== Proteins co-purifying with FLAG-tagged PARP2 from Arabidopsis thaliana plants, compared with untagged Col-0 pull-downs ==

PARP2 is the main poly(ADP-ribose) polymerase in Arabidopsis. It attaches chains of ADP-ribose to proteins during the DNA damage response and plant immunity. Here, plants of a parp2 mutant line complemented with 3xFLAG-tagged PARP2 were subjected to anti-FLAG immunoprecipitation and on-bead digestion. Wild-type Col-0 plants without a tagged protein were processed the same way to mark proteins that bind the beads or antibody nonspecifically.

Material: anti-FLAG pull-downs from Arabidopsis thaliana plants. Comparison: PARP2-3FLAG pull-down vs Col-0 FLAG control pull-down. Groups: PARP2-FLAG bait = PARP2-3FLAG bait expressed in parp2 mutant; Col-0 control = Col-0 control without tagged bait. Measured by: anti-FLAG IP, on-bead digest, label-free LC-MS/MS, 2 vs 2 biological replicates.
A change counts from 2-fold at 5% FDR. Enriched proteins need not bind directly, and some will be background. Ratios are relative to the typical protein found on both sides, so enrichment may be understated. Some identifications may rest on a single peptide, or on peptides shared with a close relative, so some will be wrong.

Of 445 proteins tested, 93 were enriched.

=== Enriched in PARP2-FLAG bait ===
RS41 (Serine/arginine-rich splicing factor RS41): 98×; HDT2 (Histone deacetylase HDT2): 38×; AT3G27160.1 (Ribosomal protein S21 family protein): 37×; RPS4B (Small ribosomal subunit protein eS4y): 28×; RPS17 (Small ribosomal subunit protein uS17c): 25×; RPL23A (Large ribosomal subunit protein uL14x/uL14z/uL14y): 23×; NAGK (Acetylglutamate kinase, chloroplastic): 21×; At5g24490 (30S ribosomal protein, putative): 21×; ARP1 (Large ribosomal subunit protein uL3z): 16×; rps5 (Small ribosomal subunit protein uS5c): 15×; At5g08180 (H/ACA ribonucleoprotein complex subunit 2-like protein): 14×; RPL22B (Large ribosomal subunit protein eL22z): 13×; At4g29270 (HAD superfamily, subfamily IIIB acid phosphatase): 13×; CHUP1 (Protein CHUP1, chloroplastic): 2.6×.

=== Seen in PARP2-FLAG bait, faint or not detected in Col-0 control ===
PARP2 (Poly [ADP-ribose] polymerase 2): 2/2 replicates; JAL34 (Jacalin-related lectin 34): 2/2 replicates; DEK4 (DEK domain-containing chromatin-associated protein 4): 2/2 replicates; NPC4 (Non-specific phospholipase C4): 2/2 replicates; At1g64880 (Ribosomal protein S5 family protein): 2/2 replicates; At5g47190 (Large ribosomal subunit protein bL19cy): 2/2 replicates; RPL6C (Large ribosomal subunit protein eL6x): 2/2 replicates; IAN8 (Immune-associated nucleotide-binding protein 8): 2/2 replicates; RPL10A (Large ribosomal subunit protein uL16z): 2/2 replicates; RPL13B (Large ribosomal subunit protein eL13z): 2/2 replicates; RPL12B (Large ribosomal subunit protein uL11y): 2/2 replicates; RPS25E (Small ribosomal subunit protein eS25w): 2/2 replicates; TUBA6 (Tubulin alpha-6 chain): 2/2 replicates; PER57 (Peroxidase 57): 2/2 replicates; BGLU22 (Beta-glucosidase 22): 2/2 replicates; RPS29A (Small ribosomal subunit protein uS14z/uS14y/uS14x): 2/2 replicates; RPL19A (Large ribosomal subunit protein eL19x): 2/2 replicates; GLL23 (Inactive GDSL esterase/lipase-like protein 23): 2/2 replicates; MLP328 (MLP-like protein 328): 2/2 replicates; GYRA (DNA gyrase subunit A, chloroplastic/mitochondrial): 2/2 replicates; JAL33 (Jacalin-related lectin 33): 2/2 replicates; AT3G52590.1 (ubiquitin extension protein 1): 2/2 replicates; GMI1 (Structural maintenance of chromosomes flexible hinge domain-containing protein GMI1): 2/2 replicates; rpl36 (Large ribosomal subunit protein bL36c): 2/2 replicates; RPS5B (Small ribosomal subunit protein uS7y): 2/2 replicates; RPL35A (Large ribosomal subunit protein uL29z): 2/2 replicates; JAL35 (Jacalin-related lectin 35): 2/2 replicates; rpl20 (Large ribosomal subunit protein bL20c): 2/2 replicates.
At5g26280 (TRAF-like family protein): 2/2 replicates; RPL31C (Large ribosomal subunit protein eL31x): 2/2 replicates; PDS5C (Sister chromatid cohesion protein PDS5 homolog C): 2/2 replicates; PER44 (Peroxidase 44): 2/2 replicates; RPL18C (Large ribosomal subunit protein eL18x): 2/2 replicates; ANN4 (Annexin D4): 2/2 replicates; rps12-A (Small ribosomal subunit protein uS12cz/uS12cy): 2/2 replicates; RPS23B (Small ribosomal subunit protein uS12y): 2/2 replicates; rps11 (Small ribosomal subunit protein uS11c): 2/2 replicates; BGLU21 (Beta-glucosidase 21): 2/2 replicates; At1g16210 (unknown protein): 2/2 replicates; RPL37AC (Large ribosomal subunit protein eL43y): 2/2 replicates; rpl23-A (Large ribosomal subunit protein uL23cz/uL23cy): 2/2 replicates; RPP2B (Large ribosomal subunit protein P2y): 2/2 replicates; JAL16 (Jacalin-related lectin 16): 2/2 replicates; RPL29 (Large ribosomal subunit protein uL29c): 2/2 replicates; DOX1 (Alpha-dioxygenase 1): 2/2 replicates; RPL13AA (Large ribosomal subunit protein uL13z): 2/2 replicates; TPS25 (Terpenoid synthase 25): 2/2 replicates; HSP90-4 (Heat shock protein 90-4): 2/2 replicates; RPS3B (Small ribosomal subunit protein uS3y): 2/2 replicates; At4g12490 (pEARLI1-like lipid transfer protein 2): 2/2 replicates; RPL32A (Large ribosomal subunit protein eL32z): 2/2 replicates; RPP0B (Large ribosomal subunit protein uL10y): 2/2 replicates; RPL10AA (Large ribosomal subunit protein uL1z): 2/2 replicates; RH7 (DEAD-box ATP-dependent RNA helicase 7): 2/2 replicates; RPS3AB (Small ribosomal subunit protein eS1y): 2/2 replicates; RPL14A (Large ribosomal subunit protein eL14z): 2/2 replicates.
RPL28C (Large ribosomal subunit protein eL28y): 2/2 replicates; PER70 (Peroxidase 70): 2/2 replicates; KTI5 (Kunitz trypsin inhibitor 5): 2/2 replicates; RPS2A (Small ribosomal subunit protein uS5z): 2/2 replicates; RPS7C (Small ribosomal subunit protein eS7x): 2/2 replicates; DRP3A (Dynamin-related protein 3A): 2/2 replicates; SCI1 (Style cell-cycle inhibitor 1): 2/2 replicates; RPL21A (Large ribosomal subunit protein eL21z/eL21y): 2/2 replicates; NSP4 (Thiohydroximate-O-sulfate sulfur/sulfate-lyase (nitrile-forming) NSP4): 2/2 replicates; CRC (12S seed storage protein CRC): 2/2 replicates; PER69 (Peroxidase 69): 2/2 replicates; rps19 (Small ribosomal subunit protein uS19c): 2/2 replicates; RPS16C (Small ribosomal subunit protein uS9x): 2/2 replicates; AT5G19770.1 (tubulin alpha-3): 2/2 replicates; HDT1 (Histone deacetylase HDT1): 2/2 replicates; rpl33 (Large ribosomal subunit protein bL33c): 2/2 replicates; At3g20370 (TRAF-like family protein): 2/2 replicates; At4g15610 (CASP-like protein 1D1): 2/2 replicates; TGH (G patch domain-containing protein TGH): 2/2 replicates; TIC100 (Protein TIC 100): 2/2 replicates; KCR1 (Very-long-chain 3-oxoacyl-CoA reductase 1): 2/2 replicates; RPL8C (Large ribosomal subunit protein uL2x): 2/2 replicates; RPL30B (Large ribosomal subunit protein eL30y): 2/2 replicates.

PARP2 itself was detected only in the tagged pull-downs. Many of the other enriched proteins are ribosomal proteins from both cytosolic subunits, with a few plastid ones. Ribosomes are a frequent background in pull-downs, so their enrichment should be read cautiously next to the nuclear proteins that also co-purify, such as the histone deacetylase HDT2, the chromatin protein DEK4 and the splicing-related RS41 and TGH.